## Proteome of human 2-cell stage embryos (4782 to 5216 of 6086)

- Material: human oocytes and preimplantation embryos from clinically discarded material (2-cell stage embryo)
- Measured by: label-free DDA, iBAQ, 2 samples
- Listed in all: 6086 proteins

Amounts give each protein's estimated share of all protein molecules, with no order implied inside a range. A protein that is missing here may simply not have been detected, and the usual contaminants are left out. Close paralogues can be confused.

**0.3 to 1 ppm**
- AAGAB Alpha- and gamma-adaptin-binding protein p34
- AAR2 Protein AAR2 homolog
- ABL2 Tyrosine-protein kinase ABL2
- ABTB3 Ankyrin repeat- and BTB/POZ domain-containing protein 3
- ACAP2 Arf-GAP with coiled-coil, ANK repeat and PH domain-containing protein 2
- ACP3 Prostatic acid phosphatase
- ACVR2A Activin receptor type-2A
- ADAM15 Disintegrin and metalloproteinase domain-containing protein 15
- AGMAT Guanidino acid hydrolase, mitochondrial
- AKAP13 A-kinase anchor protein 13
- ALG13 UDP-N-acetylglucosamine transferase subunit ALG13
- ALKBH6 Probable RNA/DNA demethylase ALKBH6
- ALPL Alkaline phosphatase, tissue-nonspecific isozyme
- AMFR E3 ubiquitin-protein ligase AMFR
- ANAPC4 Anaphase-promoting complex subunit 4
- ANGEL1 Protein angel homolog 1
- ANK2 Ankyrin-2
- ANKS1A Ankyrin repeat and SAM domain-containing protein 1A
- ANO6 Anoctamin-6
- AP1S3 AP-1 complex subunit sigma-3
- AP4E1 AP-4 complex subunit epsilon-1
- AP5Z1 AP-5 complex subunit zeta-1
- ARAF Serine/threonine-protein kinase A-Raf
- ARL6 ADP-ribosylation factor-like protein 6
- ARPIN Arpin
- ARSA Arylsulfatase A
- ARSL Arylsulfatase L
- ARVCF Splicing regulator ARVCF
- ASTN2 Astrotactin-2
- ATAD5 ATPase family AAA domain-containing protein 5
- ATG101 Autophagy-related protein 101
- ATP13A2 Polyamine-transporting ATPase 13A2
- ATP1A2 Sodium/potassium-transporting ATPase subunit alpha-2
- ATXN7 Ataxin-7
- BAZ2B Bromodomain adjacent to zinc finger domain protein 2B
- BCAS4 Breast carcinoma-amplified sequence 4
- BLVRA Biliverdin reductase A
- BMP2K BMP-2-inducible protein kinase
- BOP1 Ribosome biogenesis protein BOP1
- BORCS6 BLOC-1-related complex subunit 6
- BRCA2 Breast cancer type 2 susceptibility protein
- BRD7 Bromodomain-containing protein 7
- C11orf54 Ester hydrolase C11orf54
- C1GALT1 Glycoprotein-N-acetylgalactosamine 3-beta-galactosyltransferase 1
- C2CD3 C2 domain-containing protein 3
- C2orf76 UPF0538 protein C2orf76
- CAPG Macrophage-capping protein
- CASK Peripheral plasma membrane protein CASK
- CBR3 Carbonyl reductase [NADPH] 3
- CCDC112 Coiled-coil domain-containing protein 112
- CCDC12 Coiled-coil domain-containing protein 12
- CCDC86 Coiled-coil domain-containing protein 86
- CCDC97 Coiled-coil domain-containing protein 97
- CD164 Sialomucin core protein 24
- CDC123 Translation initiation factor eIF2 assembly protein
- CDC42BPA Serine/threonine-protein kinase MRCK alpha
- CDC7 Cell division cycle 7-related protein kinase
- CEBPZ CCAAT/enhancer-binding protein zeta
- CELSR2 Cadherin EGF LAG seven-pass G-type receptor 2
- CENPV Centromere protein V
- CEP350 Centrosome-associated protein 350
- CEP55 Centrosomal protein of 55 kDa
- CFAP410 Cilia- and flagella-associated protein 410
- CHD8 Chromodomain-helicase-DNA-binding protein 8
- CHEK2 Serine/threonine-protein kinase Chk2
- CHMP4A Charged multivesicular body protein 4a
- CHTF18 Chromosome transmission fidelity protein 18 homolog
- CLIC6 Chloride intracellular channel protein 6
- CLIP2 CAP-Gly domain-containing linker protein 2
- CLMN Calmin
- CLPP ATP-dependent Clp protease proteolytic subunit, mitochondrial
- CNOT10 CCR4-NOT transcription complex subunit 10
- CNOT6L CCR4-NOT transcription complex subunit 6-like
- CNTROB Centrobin
- COG7 Conserved oligomeric Golgi complex subunit 7
- COL18A1 Collagen alpha-1(XVIII) chain
- CPNE2 Copine-2
- CPSF7 Cleavage and polyadenylation specificity factor subunit 7
- CR2 Complement receptor type 2
- CRLF3 Cytokine receptor-like factor 3
- CTNNAL1 Alpha-catulin
- CUX2 Homeobox protein cut-like 2
- CYGB Cytoglobin
- CYTH3 Cytohesin-3
- DAPK2 Death-associated protein kinase 2
- DCTD Deoxycytidylate deaminase
- DDX23 Probable ATP-dependent RNA helicase DDX23
- DENND11 DENN domain-containing protein 11
- DEPDC5 GATOR1 complex protein DEPDC5
- DHFR Dihydrofolate reductase
- DIP2C Disco-interacting protein 2 homolog C
- DIS3 Exosome complex exonuclease RRP44
- DISC1 Disrupted in schizophrenia 1 protein
- DLG5 Disks large homolog 5
- DMXL2 DmX-like protein 2
- DNAAF9 Dynein axonemal assembly factor 9
- DNAJB12 DnaJ homolog subfamily B member 12
- DNMT3B DNA (cytosine-5)-methyltransferase 3B
- DONSON Protein downstream neighbor of Son
- DROSHA Ribonuclease 3
- DSP Desmoplakin
- DTD2 D-aminoacyl-tRNA deacylase 2
- DUSP23 Dual specificity protein phosphatase 23
- DYNC1LI2 Cytoplasmic dynein 1 light intermediate chain 2
- EAF1 ELL-associated factor 1
- EBNA1BP2 Probable rRNA-processing protein EBP2
- ECD Protein ecdysoneless homolog
- ECE1 Endothelin-converting enzyme 1
- EHBP1 EH domain-binding protein 1
- EIF4E2 Eukaryotic translation initiation factor 4E type 2
- EIPR1 EARP and GARP complex-interacting protein 1
- ELAPOR2 Endosome/lysosome-associated apoptosis and autophagy regulator family member 2
- ELOA Elongin-A
- ELP6 Elongator complex protein 6
- EPHB6 Ephrin type-B receptor 6
- EPS8L2 Epidermal growth factor receptor kinase substrate 8-like protein 2
- ERGIC3 Endoplasmic reticulum-Golgi intermediate compartment protein 3
- ESCO1 N-acetyltransferase ESCO1
- ESPL1 Separin
- ETS1 Protein C-ets-1
- EVI5L EVI5-like protein
- EXD2 Exonuclease 3'-5' domain-containing protein 2
- FADD FAS-associated death domain protein
- FAIM Fas apoptotic inhibitory molecule 1
- FANCI Fanconi anemia group I protein
- FANCL E3 ubiquitin-protein ligase FANCL
- FAR2 Fatty acyl-CoA reductase 2
- FBN3 Fibrillin-3
- FBXL18 F-box/LRR-repeat protein 18
- FBXO3 F-box only protein 3
- FGF2 Fibroblast growth factor 2
- FHIP1B FHF complex subunit HOOK-interacting protein 1B
- FHOD1 FH1/FH2 domain-containing protein 1
- FKRP Ribitol 5-phosphate transferase FKRP
- FLII Protein flightless-1 homolog
- FMNL2 Formin-like protein 2
- FNTB Protein farnesyltransferase subunit beta
- FOXP4 Forkhead box protein P4
- FRYL Protein furry homolog-like
- G6PC3 Glucose-6-phosphatase 3
- GABPA GA-binding protein alpha chain
- GATAD2A Transcriptional repressor p66-alpha
- GDAP1L1 Ganglioside-induced differentiation-associated protein 1-like 1
- GINM1 Glycoprotein integral membrane protein 1
- GLS2 Glutaminase liver isoform, mitochondrial
- GLUD2 Glutamate dehydrogenase 2, mitochondrial
- GNAI1 Guanine nucleotide-binding protein G(i) subunit alpha-1
- GNL3L Guanine nucleotide-binding protein-like 3-like protein
- GPATCH4 G patch domain-containing protein 4
- GPRIN1 G protein-regulated inducer of neurite outgrowth 1
- GPSM1 G-protein-signaling modulator 1
- GRK3 G protein-coupled receptor kinase 3
- GSE1 Genetic suppressor element 1
- GSTCD Glutathione S-transferase C-terminal domain-containing protein
- HDAC7 Histone deacetylase 7
- HDGF Hepatoma-derived growth factor
- HECTD4 Probable E3 ubiquitin-protein ligase HECTD4
- HELLS Lymphoid-specific helicase
- HERC2 E3 ubiquitin-protein ligase HERC2
- HERC5 E3 ISG15--protein ligase HERC5
- HM13 Signal peptide peptidase
- HMGCS1 Hydroxymethylglutaryl-CoA synthase, cytoplasmic
- HOOK2 Protein Hook homolog 2
- HS1BP3 HCLS1-binding protein 3
- HSPA14 Heat shock 70 kDa protein 14
- HSPA1L Heat shock 70 kDa protein 1-like
- HTRA2 Serine protease HTRA2, mitochondrial
- IFT46 Intraflagellar transport protein 46 homolog
- IGF1R Insulin-like growth factor 1 receptor
- IKZF4 Zinc finger protein Eos
- INPP5B Type II inositol 1,4,5-trisphosphate 5-phosphatase
- INTS2 Integrator complex subunit 2
- INTS3 Integrator complex subunit 3
- INTS7 Integrator complex subunit 7
- IRAK3 Interleukin-1 receptor-associated kinase 3
- ITFG1 T-cell immunomodulatory protein
- ITPKB Inositol-trisphosphate 3-kinase B
- ITPR3 Inositol 1,4,5-trisphosphate-gated calcium channel ITPR3
- JARID2 Protein Jumonji
- KAT8 Histone acetyltransferase KAT8
- KBTBD11 Kelch repeat and BTB domain-containing protein 11
- KBTBD8 Kelch repeat and BTB domain-containing protein 8
- KCTD2 BTB/POZ domain-containing protein KCTD2
- KDF1 Keratinocyte differentiation factor 1
- KDM1A Lysine-specific histone demethylase 1A
- KDM4A Lysine-specific demethylase 4A
- KDM5B Lysine-specific demethylase 5B
- KHDRBS2 KH domain-containing, RNA-binding, signal transduction-associated protein 2
- KIAA0586 Protein TALPID3
- KIAA1671 Uncharacterized protein KIAA1671
- KIF18A Kinesin-like protein KIF18A
- KIN DNA/RNA-binding protein KIN17
- KIZ Centrosomal protein kizuna
- KLHDC2 Kelch domain-containing protein 2
- KLHL17 Kelch-like protein 17
- LARP4B La-related protein 4B
- LATS1 Serine/threonine-protein kinase LATS1
- LGR4 Leucine-rich repeat-containing G-protein coupled receptor 4
- LIG1 DNA ligase 1
- LIG3 DNA ligase 3
- LIMK1 LIM domain kinase 1
- LPGAT1 Acyl-CoA:lysophosphatidylglycerol acyltransferase 1
- LRCH3 DISP complex protein LRCH3
- LRIG1 Leucine-rich repeats and immunoglobulin-like domains protein 1
- LRP4 Low-density lipoprotein receptor-related protein 4
- LRRC57 Leucine-rich repeat-containing protein 57
- LTO1 Protein LTO1 homolog
- MADD MAP kinase-activating death domain protein
- MAGED2 Melanoma-associated antigen D2
- MAN2A1 Alpha-mannosidase 2
- MAP3K21 Mitogen-activated protein kinase kinase kinase 21
- MBOAT2 Membrane-bound glycerophospholipid O-acyltransferase 2
- MBP Myelin basic protein
- MEIOC Meiosis-specific coiled-coil domain-containing protein MEIOC
- MELK Maternal embryonic leucine zipper kinase
- METTL8 tRNA N(3)-cytidine methyltransferase METTL8, mitochondrial
- MFSD4B Sodium-dependent glucose transporter 1
- MGRN1 E3 ubiquitin-protein ligase MGRN1
- MIB2 E3 ubiquitin-protein ligase MIB2
- MIOS GATOR2 complex protein MIOS
- MLH3 DNA mismatch repair protein Mlh3
- MROH1 Maestro heat-like repeat-containing protein family member 1
- MRPL13 Large ribosomal subunit protein uL13m
- MRPL4 Large ribosomal subunit protein uL4m
- MRPS31 Small ribosomal subunit protein mS31
- MRPS35 Small ribosomal subunit protein mS35
- MRTO4 mRNA turnover protein 4 homolog
- MTREX Exosome RNA helicase MTR4
- N4BP1 NEDD4-binding protein 1
- NAA25 N-alpha-acetyltransferase 25, NatB auxiliary subunit
- NAGLU Alpha-N-acetylglucosaminidase
- NCAM2 Neural cell adhesion molecule 2
- NCAPD3 Condensin-2 complex subunit D3
- NCAPH Condensin complex subunit 2
- NCOA3 Nuclear receptor coactivator 3
- NCOR2 Nuclear receptor corepressor 2
- NDUFS4 NADH dehydrogenase [ubiquinone] iron-sulfur protein 4, mitochondrial
- NEK3 Serine/threonine-protein kinase Nek3
- NELFB Negative elongation factor B
- NELFCD Negative elongation factor C/D
- NIBAN1 Protein Niban 1
- NMRAL1 NmrA-like family domain-containing protein 1
- NOL11 Nucleolar protein 11
- NOL6 Nucleolar protein 6
- NR2C2 Nuclear receptor subfamily 2 group C member 2
- NR3C1 Glucocorticoid receptor
- NRBP2 Nuclear receptor-binding protein 2
- NUBP1 Cytosolic Fe-S cluster assembly factor NUBP1
- NUP42 Nucleoporin NUP42
- OAS3 2'-5'-oligoadenylate synthase 3
- ODF2 Outer dense fiber protein 2
- OFD1 Centriole and centriolar satellite protein OFD1
- OGFR Opioid growth factor receptor
- OLFM1 Noelin
- ORAI1 Calcium release-activated calcium channel protein 1
- ORC3 Origin recognition complex subunit 3
- OSBPL1A Oxysterol-binding protein-related protein 1
- OSBPL6 Oxysterol-binding protein-related protein 6
- OSTM1 Osteopetrosis-associated transmembrane protein 1
- OTUD5 OTU domain-containing protein 5
- PABIR1 PPP2R1A-PPP2R2A-interacting phosphatase regulator 1
- PANK4 4'-phosphopantetheine phosphatase
- PARD6B Partitioning defective 6 homolog beta
- PARD6G Partitioning defective 6 homolog gamma
- PCIF1 mRNA (2'-O-methyladenosine-N(6)-)-methyltransferase
- PCNX3 Pecanex-like protein 3
- PCTP Phosphatidylcholine transfer protein
- PDLIM4 PDZ and LIM domain protein 4
- PEX2 Peroxisome biogenesis factor 2
- PEX6 Peroxisomal ATPase PEX6
- PHGDH D-3-phosphoglycerate dehydrogenase
- PHKA2 Phosphorylase b kinase regulatory subunit alpha, liver isoform
- PHKG2 Phosphorylase b kinase gamma catalytic chain, liver/testis isoform
- PI4KB Phosphatidylinositol 4-kinase beta
- PIAS3 E3 SUMO-protein ligase PIAS3
- PIPOX Peroxisomal sarcosine oxidase
- PKDCC Extracellular tyrosine-protein kinase PKDCC
- PKN2 Serine/threonine-protein kinase N2
- PLD5 Inactive phospholipase D5
- PLOD2 Procollagen-lysine,2-oxoglutarate 5-dioxygenase 2
- PNPLA4 Patatin-like phospholipase domain-containing protein 4
- POFUT2 GDP-fucose protein O-fucosyltransferase 2
- POLQ DNA polymerase theta
- POM121 Nuclear envelope pore membrane protein POM 121
- POTEE/POTEF/POTEI/… POTE ankyrin domain family member E
- PPFIBP1 Liprin-beta-1
- PPM1L Protein phosphatase 1L
- PPP2R3C Serine/threonine-protein phosphatase 2A regulatory subunit B'' subunit gamma
- PPP2R5C Serine/threonine-protein phosphatase 2A 56 kDa regulatory subunit gamma isoform
- PPP3CB Serine/threonine-protein phosphatase 2B catalytic subunit beta isoform
- PRKCH Protein kinase C eta type
- PRPF3 U4/U6 small nuclear ribonucleoprotein Prp3
- PTPN11 Tyrosine-protein phosphatase non-receptor type 11
- PTPN12 Tyrosine-protein phosphatase non-receptor type 12
- PTPRK Receptor-type tyrosine-protein phosphatase kappa
- PTPRS Receptor-type tyrosine-protein phosphatase S
- PUS10 tRNA pseudouridine synthase Pus10
- PUS7L Pseudouridylate synthase PUS7L
- PYGL Glycogen phosphorylase, liver form
- QSER1 Glutamine and serine-rich protein 1
- R3HDM1 R3H domain-containing protein 1
- RABEP2 Rab GTPase-binding effector protein 2
- RAD17 Cell cycle checkpoint protein RAD17
- RAD23A UV excision repair protein RAD23 homolog A
- RAD54B DNA repair and recombination protein RAD54B
- RANBP10 Ran-binding protein 10
- RAPGEF1 Rap guanine nucleotide exchange factor 1
- RAPH1 Ras-associated and pleckstrin homology domains-containing protein 1
- RASA2 Ras GTPase-activating protein 2
- RC3H2 Roquin-2
- RCC1L RCC1-like G exchanging factor-like protein
- RECQL ATP-dependent DNA helicase Q1
- RETSAT All-trans-retinol 13,14-reductase
- RFC2 Replication factor C subunit 2
- RFT1 Man(5)GlcNAc(2)-PP-dolichol translocation protein RFT1
- RHPN2 Rhophilin-2
- RIMS2 Regulating synaptic membrane exocytosis protein 2
- RNF111 E3 ubiquitin-protein ligase Arkadia
- RNF31 E3 ubiquitin-protein ligase RNF31
- RNF40 E3 ubiquitin-protein ligase BRE1B
- RPS6KA5 Ribosomal protein S6 kinase alpha-5
- RRAS Ras-related protein R-Ras
- SALL3 Sal-like protein 3
- SALL4 Sal-like protein 4
- SBF1 Myotubularin-related protein 5
- SCAF11 Protein SCAF11
- SCAF8 SR-related and CTD-associated factor 8
- SCAI Protein SCAI
- SCIN Scinderin
- SEC61A2 Protein transport protein Sec61 subunit alpha isoform 2
- SEMA3A Semaphorin-3A
- SERPINB6 Serpin B6
- SH3BP1 SH3 domain-binding protein 1
- SH3BP4 SH3 domain-binding protein 4
- SH3BP5L SH3 domain-binding protein 5-like
- SHANK2 SH3 and multiple ankyrin repeat domains protein 2
- SIN3B Paired amphipathic helix protein Sin3b
- SIRT1 NAD-dependent protein deacetylase sirtuin-1
- SLC12A6 Solute carrier family 12 member 6
- SLC30A5 Proton-coupled zinc antiporter SLC30A5
- SLC30A7 Zinc transporter 7
- SLITRK4 SLIT and NTRK-like protein 4
- SMAD1 Mothers against decapentaplegic homolog 1
- SMARCAL1 SWI/SNF-related matrix-associated actin-dependent regulator of chromatin subfamily A-like protein 1
- SMURF1 E3 ubiquitin-protein ligase SMURF1
- SNX16 Sorting nexin-16
- SPATS2 Spermatogenesis-associated serine-rich protein 2
- SRC Proto-oncogene tyrosine-protein kinase Src
- SRCAP Helicase SRCAP
- SREBF1 Sterol regulatory element-binding protein 1
- STAG2 Cohesin subunit SA-2
- STAM Signal transducing adapter molecule 1
- STARD3 StAR-related lipid transfer protein 3
- STK36 Serine/threonine-protein kinase 36
- STRADA STE20-related kinase adapter protein alpha
- SULT1A1/SULT1A2 Sulfotransferase 1A1
- SYNRG Synergin gamma
- TAF1B TATA box-binding protein-associated factor RNA polymerase I subunit B
- TANC1 Protein TANC1
- TAPBP Tapasin
- TBC1D10B TBC1 domain family member 10B
- TBC1D20 TBC1 domain family member 20
- TBL1X F-box-like/WD repeat-containing protein TBL1X
- TEDC2 Tubulin epsilon and delta complex protein 2
- TEFM Transcription elongation factor, mitochondrial
- THOC6 THO complex subunit 6
- TIMELESS Protein timeless homolog
- TMCO1 Calcium load-activated calcium channel
- TMEM132B Transmembrane protein 132B
- TMEM231 Transmembrane protein 231
- TMEM63A Mechanosensitive cation channel TMEM63A
- TNIP2 TNFAIP3-interacting protein 2
- TNKS1BP1 182 kDa tankyrase-1-binding protein
- TNS3 Tensin-3
- TP53RK EKC/KEOPS complex subunit TP53RK
- TPK1 Thiamine pyrophosphokinase 1
- TRAPPC10 Trafficking protein particle complex subunit 10
- TRERF1 Transcriptional-regulating factor 1
- TRIM25 E3 ubiquitin/ISG15 ligase TRIM25
- TRIM32 E3 ubiquitin-protein ligase TRIM32
- TRIM8 E3 ubiquitin-protein ligase TRIM8
- TRIM9 E3 ubiquitin-protein ligase TRIM9
- TRIOBP TRIO and F-actin-binding protein
- TRMT13 tRNA:m(4)X modification enzyme TRM13 homolog
- TRMT6 tRNA (adenine(58)-N(1))-methyltransferase non-catalytic subunit TRM6
- TSEN2 tRNA-splicing endonuclease subunit Sen2
- TSPAN33 Tetraspanin-33
- TSSC4 U5 small nuclear ribonucleoprotein TSSC4
- TXNDC15 Thioredoxin domain-containing protein 15
- TYW1/TYW1B S-adenosyl-L-methionine-dependent tRNA 4-demethylwyosine synthase TYW1
- UBAP2 Ubiquitin-associated protein 2
- UBN2 Ubinuclein-2
- UBQLN2 Ubiquilin-2
- UBXN4 UBX domain-containing protein 4
- UCK2 Uridine-cytidine kinase 2
- ULK1 Serine/threonine-protein kinase ULK1
- USB1 U6 snRNA phosphodiesterase 1
- USP1 Ubiquitin carboxyl-terminal hydrolase 1
- USP22 Ubiquitin carboxyl-terminal hydrolase 22
- USP39 Ubiquitin carboxyl-terminal hydrolase 39
- USP44 Ubiquitin carboxyl-terminal hydrolase 44
- VAV2 Guanine nucleotide exchange factor VAV2
- VEZT Vezatin
- VPS39 Vam6/Vps39-like protein
- VPS53 Vacuolar protein sorting-associated protein 53 homolog
- WDR33 pre-mRNA 3' end processing protein WDR33
- WDR47 WD repeat-containing protein 47
- WDR7 WD repeat-containing protein 7
- WDR81 WD repeat-containing protein 81
- WDR82 WD repeat-containing protein 82
- WIPF1 WAS/WASL-interacting protein family member 1
- WIZ Protein Wiz
- XPO5 Exportin-5
- XPR1 Solute carrier family 53 member 1
- XRCC4 DNA repair protein XRCC4
- XYLB Xylulose kinase
- ZBED1 E3 SUMO-protein ligase ZBED1
- ZBTB21 Zinc finger and BTB domain-containing protein 21
- ZC3H10 Zinc finger CCCH domain-containing protein 10
- ZFHX2 Zinc finger homeobox protein 2
- ZFP36L2 mRNA decay activator protein ZFP36L2
- ZFP82 Zinc finger protein 82 homolog
- ZIK1 Zinc finger protein interacting with ribonucleoprotein K
- ZNF131 Zinc finger protein 131
- ZNF304 Zinc finger protein 304
- ZNF480 Zinc finger protein 480
- ZNF496 Zinc finger protein 496
- ZNF502 Zinc finger protein 502
- ZNF532 Zinc finger protein 532
- ZNF623 Zinc finger protein 623
- ZNF627 Zinc finger protein 627
- ZNF775 Zinc finger protein 775
- ZNF780B Zinc finger protein 780B
- ZSCAN31 Zinc finger and SCAN domain-containing protein 31
- ZSCAN5A Zinc finger and SCAN domain-containing protein 5A